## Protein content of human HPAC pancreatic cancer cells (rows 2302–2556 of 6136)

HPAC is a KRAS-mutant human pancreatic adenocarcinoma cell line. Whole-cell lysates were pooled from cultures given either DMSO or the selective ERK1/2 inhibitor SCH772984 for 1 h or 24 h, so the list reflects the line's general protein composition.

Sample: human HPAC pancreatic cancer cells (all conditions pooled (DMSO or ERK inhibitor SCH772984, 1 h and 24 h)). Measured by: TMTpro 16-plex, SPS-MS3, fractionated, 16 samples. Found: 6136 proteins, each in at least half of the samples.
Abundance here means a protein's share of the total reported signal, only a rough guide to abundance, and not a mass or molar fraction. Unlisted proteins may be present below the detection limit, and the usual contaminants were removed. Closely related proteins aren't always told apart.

| rank | gene name | protein name | abundance (ppm) |
| --- | --- | --- | --- |
| 2302 | DRG2 | Developmentally-regulated GTP-binding protein 2 | 56 |
| 2303 | IFIT3 | Interferon-induced protein with tetratricopeptide repeats 3 | 56 |
| 2304 | AKAP13 | A-kinase anchor protein 13 | 56 |
| 2305 | RAD23A | UV excision repair protein RAD23 homolog A | 56 |
| 2306 | STRN4 | Striatin-4 | 56 |
| 2307 | POGZ | Pogo transposable element with ZNF domain | 55 |
| 2308 | PUM1 | Pumilio homolog 1 | 55 |
| 2309 | UBE2H | Ubiquitin-conjugating enzyme E2 H | 55 |
| 2310 | NCLN | BOS complex subunit NCLN | 55 |
| 2311 | PRIM1 | DNA primase small subunit | 55 |
| 2312 | LSM12 | Protein LSM12 | 55 |
| 2313 | RPS28 | Small ribosomal subunit protein eS28 | 55 |
| 2314 | SBF1 | Myotubularin-related protein 5 | 55 |
| 2315 | H1-10 | Histone H1.10 | 55 |
| 2316 | SYAP1 | Synapse-associated protein 1 | 55 |
| 2317 | ESF1 | ESF1 homolog | 55 |
| 2318 | QRICH1 | Transcriptional regulator QRICH1 | 55 |
| 2319 | TTC27 | Tetratricopeptide repeat protein 27 | 55 |
| 2320 | GTF2F1 | General transcription factor IIF subunit 1 | 55 |
| 2321 | KIF20A | Kinesin-like protein KIF20A | 55 |
| 2322 | TARBP2 | RISC-loading complex subunit TARBP2 | 55 |
| 2323 | JAK1 | Tyrosine-protein kinase JAK1 | 55 |
| 2324 | COPS7B | COP9 signalosome complex subunit 7b | 55 |
| 2325 | PPM1B | Protein phosphatase 1B | 55 |
| 2326 | TOE1 | Target of EGR1 protein 1 | 55 |
| 2327 | NUDCD3 | NudC domain-containing protein 3 | 55 |
| 2328 | DIABLO | Diablo IAP-binding mitochondrial protein | 55 |
| 2329 | DOHH | Deoxyhypusine hydroxylase | 55 |
| 2330 | PGM3 | Phosphoacetylglucosamine mutase | 55 |
| 2331 | ASL | Argininosuccinate lyase | 55 |
| 2332 | RBBP4 | Histone-binding protein RBBP4 | 55 |
| 2333 | DCXR | L-xylulose reductase | 55 |
| 2334 | HBS1L | HBS1-like protein | 55 |
| 2335 | BAG5 | BAG family molecular chaperone regulator 5 | 55 |
| 2336 | WTAP | Pre-mRNA-splicing regulator WTAP | 54 |
| 2337 | UBE2O | (E3-independent) E2 ubiquitin-conjugating enzyme | 54 |
| 2338 | SRPK1 | SRSF protein kinase 1 | 54 |
| 2339 | MLPH | Melanophilin | 54 |
| 2340 | SRA1 | Steroid receptor RNA activator 1 | 54 |
| 2341 | OPLAH | 5-oxoprolinase | 54 |
| 2342 | PLSCR1 | Phospholipid scramblase 1 | 54 |
| 2343 | TRMT112 | Multifunctional methyltransferase subunit TRM112-like protein | 54 |
| 2344 | PPP1CB | Serine/threonine-protein phosphatase PP1-beta catalytic subunit | 54 |
| 2345 | PRPSAP2 | Phosphoribosyl pyrophosphate synthase-associated protein 2 | 54 |
| 2346 | PHF14 | PHD finger protein 14 | 54 |
| 2347 | LSM8 | U6 snRNA-associated Sm-like protein LSm8 | 54 |
| 2348 | COG3 | Conserved oligomeric Golgi complex subunit 3 | 54 |
| 2349 | OAS2 | 2'-5'-oligoadenylate synthase 2 | 54 |
| 2350 | THEM6 | Protein THEM6 | 54 |
| 2351 | WDR75 | WD repeat-containing protein 75 | 54 |
| 2352 | RTF1 | RNA polymerase-associated protein RTF1 homolog | 54 |
| 2353 | SLC16A1 | Monocarboxylate transporter 1 | 54 |
| 2354 | PHAX | Phosphorylated adapter RNA export protein | 54 |
| 2355 | PPAT | Amidophosphoribosyltransferase | 54 |
| 2356 | NECTIN2 | Nectin-2 | 54 |
| 2357 | XRN1 | 5'-3' exoribonuclease 1 | 54 |
| 2358 | RBM22 | Pre-mRNA-splicing factor RBM22 | 54 |
| 2359 | PPP1R18 | Phostensin | 54 |
| 2360 | KCNK5 | Potassium channel subfamily K member 5 | 54 |
| 2361 | TUBG1/TUBG2 | Tubulin gamma-1 chain | 54 |
| 2362 | CCN1 | CCN family member 1 | 54 |
| 2363 | OSBPL9 | Oxysterol-binding protein-related protein 9 | 54 |
| 2364 | TSNAX | Translin-associated protein X | 53 |
| 2365 | NKRF | NF-kappa-B-repressing factor | 53 |
| 2366 | RPL26/RPL26L1 | Large ribosomal subunit protein uL24 | 53 |
| 2367 | POLR1C | DNA-directed RNA polymerases I and III subunit RPAC1 | 53 |
| 2368 | NFU1 | NFU1 iron-sulfur cluster scaffold homolog, mitochondrial | 53 |
| 2369 | PSMB6 | Proteasome subunit beta type-6 | 53 |
| 2370 | SMPD4 | Sphingomyelin phosphodiesterase 4 | 53 |
| 2371 | STAMBP | STAM-binding protein | 53 |
| 2372 | PPIH | Peptidyl-prolyl cis-trans isomerase H | 53 |
| 2373 | NMD3 | 60S ribosomal export protein NMD3 | 53 |
| 2374 | BCKDHA | 2-oxoisovalerate dehydrogenase subunit alpha, mitochondrial | 53 |
| 2375 | CBFB | Core-binding factor subunit beta | 53 |
| 2376 | NDUFS5 | NADH dehydrogenase [ubiquinone] iron-sulfur protein 5 | 53 |
| 2377 | FKBP5 | Peptidyl-prolyl cis-trans isomerase FKBP5 | 53 |
| 2378 | FAM20B | Glycosaminoglycan xylosylkinase | 53 |
| 2379 | MYO5B | Unconventional myosin-Vb | 53 |
| 2380 | CD151 | CD151 antigen | 53 |
| 2381 | VRK1 | Serine/threonine-protein kinase VRK1 | 53 |
| 2382 | SF3B4 | Splicing factor 3B subunit 4 | 53 |
| 2383 | SEPHS1 | Selenide, water dikinase 1 | 53 |
| 2384 | INPP1 | Inositol polyphosphate 1-phosphatase | 53 |
| 2385 | WNT7B | Protein Wnt-7b | 53 |
| 2386 | BCS1L | Mitochondrial chaperone BCS1 | 53 |
| 2387 | DPP7 | Dipeptidyl peptidase 2 | 53 |
| 2388 | ACTR1B | Beta-centractin | 53 |
| 2389 | SAP30BP | SAP30-binding protein | 53 |
| 2390 | GET4 | Golgi to ER traffic protein 4 homolog | 53 |
| 2391 | POGLUT3 | Protein O-glucosyltransferase 3 | 53 |
| 2392 | LAMP2 | Lysosome-associated membrane glycoprotein 2 | 53 |
| 2393 | ARFGAP2 | ADP-ribosylation factor GTPase-activating protein 2 | 52 |
| 2394 | TEX264 | Testis-expressed protein 264 | 52 |
| 2395 | CWC22 | Pre-mRNA-splicing factor CWC22 homolog | 52 |
| 2396 | HRAS | GTPase HRas | 52 |
| 2397 | ACADSB | Short/branched chain specific acyl-CoA dehydrogenase, mitochondrial | 52 |
| 2398 | CDK12 | Cyclin-dependent kinase 12 | 52 |
| 2399 | DHRS3 | Short-chain dehydrogenase/reductase 3 | 52 |
| 2400 | TOLLIP | Toll-interacting protein | 52 |
| 2401 | KLF5 | Krueppel-like factor 5 | 52 |
| 2402 | EIF4A2 | Eukaryotic initiation factor 4A-II | 52 |
| 2403 | ARGLU1 | Arginine and glutamate-rich protein 1 | 52 |
| 2404 | EIF4G3 | Eukaryotic translation initiation factor 4 gamma 3 | 52 |
| 2405 | RIDA | 2-iminobutanoate/2-iminopropanoate deaminase | 52 |
| 2406 | PPP6R1 | Serine/threonine-protein phosphatase 6 regulatory subunit 1 | 52 |
| 2407 | XRCC4 | DNA repair protein XRCC4 | 52 |
| 2408 | DDI2 | Protein DDI1 homolog 2 | 52 |
| 2409 | CDC45 | Cell division control protein 45 homolog | 52 |
| 2410 | WASF2 | Actin-binding protein WASF2 | 52 |
| 2411 | WDR77 | Methylosome protein WDR77 | 52 |
| 2412 | CZIB | CXXC motif containing zinc binding protein | 52 |
| 2413 | THBS1 | Thrombospondin-1 | 52 |
| 2414 | KIAA1217 | Sickle tail protein homolog | 52 |
| 2415 | SEC14L2 | SEC14-like protein 2 | 51 |
| 2416 | MRE11 | Double-strand break repair protein MRE11 | 51 |
| 2417 | POP7 | Ribonuclease P protein subunit p20 | 51 |
| 2418 | NFS1 | Cysteine desulfurase | 51 |
| 2419 | EIF2D | Eukaryotic translation initiation factor 2D | 51 |
| 2420 | ABR | Active breakpoint cluster region-related protein | 51 |
| 2421 | YY1 | Transcriptional repressor protein YY1 | 51 |
| 2422 | ECD | Protein ecdysoneless homolog | 51 |
| 2423 | CARD8 | Caspase recruitment domain-containing protein 8 | 51 |
| 2424 | ADGRF1 | Adhesion G-protein coupled receptor F1 | 51 |
| 2425 | NELFCD | Negative elongation factor C/D | 51 |
| 2426 | SMYD2 | N-lysine methyltransferase SMYD2 | 51 |
| 2427 | LPCAT2 | Lysophosphatidylcholine acyltransferase 2 | 51 |
| 2428 | TRIM32 | E3 ubiquitin-protein ligase TRIM32 | 51 |
| 2429 | SF3B5 | Splicing factor 3B subunit 5 | 51 |
| 2430 | DDX24 | ATP-dependent RNA helicase DDX24 | 51 |
| 2431 | MVD | Diphosphomevalonate decarboxylase | 51 |
| 2432 | GNA13 | Guanine nucleotide-binding protein subunit alpha-13 | 51 |
| 2433 | MESD | LRP chaperone MESD | 51 |
| 2434 | ME2 | NAD-dependent malic enzyme, mitochondrial | 51 |
| 2435 | TMT1A | Thiol S-methyltransferase TMT1A | 51 |
| 2436 | SOWAHC | Ankyrin repeat domain-containing protein SOWAHC | 51 |
| 2437 | LRRC57 | Leucine-rich repeat-containing protein 57 | 51 |
| 2438 | EXOC7 | Exocyst complex component 7 | 51 |
| 2439 | MAP2K3 | Dual specificity mitogen-activated protein kinase kinase 3 | 51 |
| 2440 | TBL2 | Transducin beta-like protein 2 | 51 |
| 2441 | CHD1 | Chromodomain-helicase-DNA-binding protein 1 | 51 |
| 2442 | SUN1 | SUN domain-containing protein 1 | 51 |
| 2443 | GATD3 | Glutamine amidotransferase-like class 1 domain-containing protein 3, mitochondrial | 50 |
| 2444 | WDR33 | pre-mRNA 3' end processing protein WDR33 | 50 |
| 2445 | RFC2 | Replication factor C subunit 2 | 50 |
| 2446 | ZNF622 | Cytoplasmic 60S subunit biogenesis factor ZNF622 | 50 |
| 2447 | ARHGEF18 | Rho guanine nucleotide exchange factor 18 | 50 |
| 2448 | PPIG | Peptidyl-prolyl cis-trans isomerase G | 50 |
| 2449 | TNPO2 | Transportin-2 | 50 |
| 2450 | IMPA1 | Inositol monophosphatase 1 | 50 |
| 2451 | PLEKHA1 | Pleckstrin homology domain-containing family A member 1 | 50 |
| 2452 | EIF2B4 | Translation initiation factor eIF2B subunit delta | 50 |
| 2453 | NCAPD3 | Condensin-2 complex subunit D3 | 50 |
| 2454 | NUB1 | NEDD8 ultimate buster 1 | 50 |
| 2455 | MMS19 | MMS19 nucleotide excision repair protein homolog | 50 |
| 2456 | URI1 | Unconventional prefoldin RPB5 interactor 1 | 50 |
| 2457 | FDXR | NADPH:adrenodoxin oxidoreductase, mitochondrial | 50 |
| 2458 | CETN2 | Centrin-2 | 50 |
| 2459 | MRPL48 | Large ribosomal subunit protein mL48 | 50 |
| 2460 | TRUB1 | Pseudouridylate synthase TRUB1 | 50 |
| 2461 | DOCK1 | Dedicator of cytokinesis protein 1 | 50 |
| 2462 | SEC24A | Protein transport protein Sec24A | 50 |
| 2463 | PPP4R1 | Serine/threonine-protein phosphatase 4 regulatory subunit 1 | 50 |
| 2464 | LYPLAL1 | Lysophospholipase-like protein 1 | 50 |
| 2465 | ZRANB2 | Zinc finger Ran-binding domain-containing protein 2 | 50 |
| 2466 | MAOA | Amine oxidase [flavin-containing] A | 50 |
| 2467 | TIMM23/TIMM23B | Mitochondrial import inner membrane translocase subunit Tim23 | 49 |
| 2468 | MYDGF | Myeloid-derived growth factor | 49 |
| 2469 | SMARCE1 | SWI/SNF-related matrix-associated actin-dependent regulator of chromatin subfamily E member 1 | 49 |
| 2470 | PDIA5 | Protein disulfide-isomerase A5 | 49 |
| 2471 | HACL1 | 2-hydroxyacyl-CoA lyase 1 | 49 |
| 2472 | HTT | Huntingtin | 49 |
| 2473 | WIPF2 | WAS/WASL-interacting protein family member 2 | 49 |
| 2474 | NF1 | Neurofibromin | 49 |
| 2475 | ECHDC1 | Ethylmalonyl-CoA decarboxylase | 49 |
| 2476 | FMR1 | Fragile X messenger ribonucleoprotein 1 | 49 |
| 2477 | PIGT | GPI-anchor transamidase component PIGT | 49 |
| 2478 | EPS15L1 | Epidermal growth factor receptor substrate 15-like 1 | 49 |
| 2479 | ABHD11 | sn-1-specific diacylglycerol lipase ABHD11 | 49 |
| 2480 | ANKRD28 | Serine/threonine-protein phosphatase 6 regulatory ankyrin repeat subunit A | 49 |
| 2481 | MRPS26 | Small ribosomal subunit protein mS26 | 49 |
| 2482 | PDZD11 | PDZ domain-containing protein 11 | 49 |
| 2483 | FNTA | Protein farnesyltransferase/geranylgeranyltransferase type-1 subunit alpha | 49 |
| 2484 | NUMB | Protein numb homolog | 49 |
| 2485 | PTBP2 | Polypyrimidine tract-binding protein 2 | 49 |
| 2486 | U2AF1 | Splicing factor U2AF 35 kDa subunit | 49 |
| 2487 | IRF3 | Interferon regulatory factor 3 | 49 |
| 2488 | SH2D4A | SH2 domain-containing protein 4A | 49 |
| 2489 | ADH1C/ADH1B/ADH1A | Alcohol dehydrogenase 1C | 48 |
| 2490 | SEC23A | Protein transport protein Sec23A | 48 |
| 2491 | ARFGEF1 | Brefeldin A-inhibited guanine nucleotide-exchange protein 1 | 48 |
| 2492 | MRPS31 | Small ribosomal subunit protein mS31 | 48 |
| 2493 | RBM8A | RNA-binding protein 8A | 48 |
| 2494 | BCAP29 | B-cell receptor-associated protein 29 | 48 |
| 2495 | UBR1 | E3 ubiquitin-protein ligase UBR1 | 48 |
| 2496 | RAP2B | Ras-related protein Rap-2b | 48 |
| 2497 | IWS1 | Protein IWS1 homolog | 48 |
| 2498 | SBNO1 | Protein strawberry notch homolog 1 | 48 |
| 2499 | PRKCD | Protein kinase C delta type | 48 |
| 2500 | KIF2A | Kinesin-like protein KIF2A | 48 |
| 2501 | ITCH | E3 ubiquitin-protein ligase Itchy homolog | 48 |
| 2502 | NUP58 | Nucleoporin p58/p45 | 48 |
| 2503 | ARMC8 | Armadillo repeat-containing protein 8 | 48 |
| 2504 | DENR | Density-regulated protein | 48 |
| 2505 | EXOC6B | Exocyst complex component 6B | 48 |
| 2506 | DPY19L1 | Protein C-mannosyl-transferase DPY19L1 | 48 |
| 2507 | RBBP5 | Retinoblastoma-binding protein 5 | 48 |
| 2508 | COASY | Bifunctional coenzyme A synthase | 48 |
| 2509 | PGP | Glycerol-3-phosphate phosphatase | 48 |
| 2510 | SERPINE2 | Glia-derived nexin | 48 |
| 2511 | PEX19 | Peroxisomal biogenesis factor 19 | 48 |
| 2512 | ATRIP | ATR-interacting protein | 48 |
| 2513 | TSPAN6 | Tetraspanin-6 | 48 |
| 2514 | MRPL4 | Large ribosomal subunit protein uL4m | 48 |
| 2515 | RER1 | Protein RER1 | 48 |
| 2516 | GOLM2 | Protein GOLM2 | 48 |
| 2517 | MYH11 | Myosin-11 | 48 |
| 2518 | MRPL24 | Large ribosomal subunit protein uL24m | 48 |
| 2519 | NUDT9 | ADP-ribose pyrophosphatase, mitochondrial | 48 |
| 2520 | MRPS35 | Small ribosomal subunit protein mS35 | 47 |
| 2521 | DAD1 | Dolichyl-diphosphooligosaccharide--protein glycosyltransferase subunit DAD1 | 47 |
| 2522 | AASDHPPT | L-aminoadipate-semialdehyde dehydrogenase-phosphopantetheinyl transferase | 47 |
| 2523 | SRPK2 | SRSF protein kinase 2 | 47 |
| 2524 | NBAS | NBAS subunit of NRZ tethering complex | 47 |
| 2525 | RAB11FIP1 | Rab11 family-interacting protein 1 | 47 |
| 2526 | UBR2 | E3 ubiquitin-protein ligase UBR2 | 47 |
| 2527 | STRN3 | Striatin-3 | 47 |
| 2528 | OTULIN | Ubiquitin thioesterase otulin | 47 |
| 2529 | ASCC2 | Activating signal cointegrator 1 complex subunit 2 | 47 |
| 2530 | CD46 | Membrane cofactor protein | 47 |
| 2531 | RHEB | GTP-binding protein Rheb | 47 |
| 2532 | SLIT2 | Slit homolog 2 protein | 47 |
| 2533 | ATP6V0D1 | V-type proton ATPase subunit d 1 | 47 |
| 2534 | RBBP6 | E3 ubiquitin-protein ligase RBBP6 | 47 |
| 2535 | CARMIL1 | F-actin-uncapping protein LRRC16A | 47 |
| 2536 | CAPN7 | Calpain-7 | 47 |
| 2537 | DLGAP5 | Disks large-associated protein 5 | 47 |
| 2538 | LAMTOR1 | Ragulator complex protein LAMTOR1 | 47 |
| 2539 | PYM1 | Partner of Y14 and mago | 47 |
| 2540 | RAB43 | Ras-related protein Rab-43 | 47 |
| 2541 | CCDC124 | Coiled-coil domain-containing protein 124 | 47 |
| 2542 | ACSS2 | Acetyl-coenzyme A synthetase, cytoplasmic | 47 |
| 2543 | ABHD12 | Lysophosphatidylserine lipase ABHD12 | 47 |
| 2544 | ABI1 | Abl interactor 1 | 47 |
| 2545 | DDX19B | ATP-dependent RNA helicase DDX19B | 46 |
| 2546 | SCAF4 | SR-related and CTD-associated factor 4 | 46 |
| 2547 | ATP5MF | ATP synthase F(0) complex subunit f, mitochondrial | 46 |
| 2548 | MAVS | Mitochondrial antiviral-signaling protein | 46 |
| 2549 | VPS4A | Vacuolar protein sorting-associated protein 4A | 46 |
| 2550 | WIPI2 | WD repeat domain phosphoinositide-interacting protein 2 | 46 |
| 2551 | DNAJB6 | DnaJ homolog subfamily B member 6 | 46 |
| 2552 | ORC3 | Origin recognition complex subunit 3 | 46 |
| 2553 | UBAC2 | Ubiquitin-associated domain-containing protein 2 | 46 |
| 2554 | ITPR2 | Inositol 1,4,5-trisphosphate-gated calcium channel ITPR2 | 46 |
| 2555 | PRKCI | Protein kinase C iota type | 46 |
| 2556 | NUBPL | Iron-sulfur cluster transfer protein NUBPL | 46 |